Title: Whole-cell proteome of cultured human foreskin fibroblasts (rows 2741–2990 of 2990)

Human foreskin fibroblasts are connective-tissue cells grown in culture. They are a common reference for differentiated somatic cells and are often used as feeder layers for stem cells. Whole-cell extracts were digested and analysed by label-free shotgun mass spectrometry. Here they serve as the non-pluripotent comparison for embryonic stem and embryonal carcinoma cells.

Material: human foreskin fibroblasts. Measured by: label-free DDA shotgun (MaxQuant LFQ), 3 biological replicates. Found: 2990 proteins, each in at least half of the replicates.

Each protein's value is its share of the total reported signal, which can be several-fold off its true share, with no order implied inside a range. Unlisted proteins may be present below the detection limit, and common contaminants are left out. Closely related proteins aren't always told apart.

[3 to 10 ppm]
AARS2; ABCC4; ABCF3; ABRAXAS2; ACP3; ACSF2; ADA; AHCTF1; ANGEL2; ANKHD1/ANKRD17; ANKRD13A/ANKRD13D; APOL2; ARHGAP18; ARIH2; ARMC1; ARSB; ASL; ATP6V1F; ATRX; AUP1; BRCC3; BST1; C19orf25; CARMIL1; CASTOR2/CASTOR1; CC2D1B; CCDC88A; CCND1; CDC73; CDK5.
CELF2; CETN2; CHMP6; COG3; COG5; COG6; COMMD10; CPSF2; CTNNA2; CTPS2; CWC27; DAG1; DCAF13; DCXR; DDB2; DDX50; DENND4C; DHRS7B; DHX30; DIS3; DNTTIP2; DOLK; DR1; DRAP1; DVL2; EHBP1; EIF2D; EIF4EBP1; ENDOD1; EPG5.
ERI3; F10; FAM114A2; FAM136A; FAR1; FCHO2; FEN1; FHL3; FN3K; GOLPH3; GPN1; GSDMD; GSKIP; GTF2F1; HEATR3; HGH1; HK2; HMBS; HOOK3; HSPA4L; HSPG2; HTT; IKBKB; IMPACT; INTS3; IRF3; ISCU; ISOC1; ITM2C; IWS1.
JAK1; KIAA1614; LAMA4; LARP6; LARP7; LEMD3; LEO1; LPCAT2; LPCAT3; LRBA; MAN1A1; ME3; MGAT1; MICU1; MOCS2; MOCS3; MON2; MRI1; MRPL17; MRPL28; MRPL46; MRPL53; MT1F; MTHFD2; MTMR12; NAA35; NBAS; NCDN; NDUFB1; NELFCD.
NFKB2; NFYC; NMNAT1; NOB1; NOL10; NPM3; NUDCD1; NUP107; OSBPL9; PACS1; PCM1; PDCD11; PDCL3; PDP1; PDS5A; PDXDC1; PIGU; PIK3C2A; PIP4K2B; PIR; POGLUT1; POLR2A; PPOX; PPP1R21; PPWD1; PREB; PRKCI; PRRC2A; PSMG2; PTGR3.
QTRT1; RAB4A; RBM12B; RFC3; RNF31; ROR2; RPTOR; RUSF1; SACS; SCYL2; SGTB; SHOC2; SIAE; SIN3A; SMC2; SMN1; SPART; SPNS1; SPRYD7; SPTLC2; STAMBP; SUPT6H; SUPV3L1; TAMM41; TATDN1; TBC1D17; TBC1D2B; TCAF1; TEX264; THOC6.
TMEM147; TPRG1L; TPRKB; TRIM22; TRMT11; TTC27; TXNDC9; UBE3A; UBE3C; UBL4A; UPF2; VAV2; VKORC1L1; VPS37A; WDR3; XPO5; YLPM1; ZC3H4; ZPR1.

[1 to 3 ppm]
ADGRE5; AKAP8; ALDH1L1; ALG12; ATG4B; BID; CNOT10; COQ9; CPSF4; CUL7; DTX3L; ELP3; EOGT; FHOD1.
FNTB; GTF2E2; GXYLT1; HTRA1; KYAT1; LDAH; MGMT; MRM1; MTMR9; NAA16; NEMF; NIP7; NISCH; NSMCE4A.
PES1; PLAT; PSME4; PTMA; RAB12; RARS2; RPP40; SBF1; SLC27A4; SLC29A3; SLC4A7; SLIT3; STAG2; TTC28.
UAP1L1; UHRF2; USP24; VPS33B; VWA8; XRN1.

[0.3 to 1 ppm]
BBS1; CWC22; HMG20A.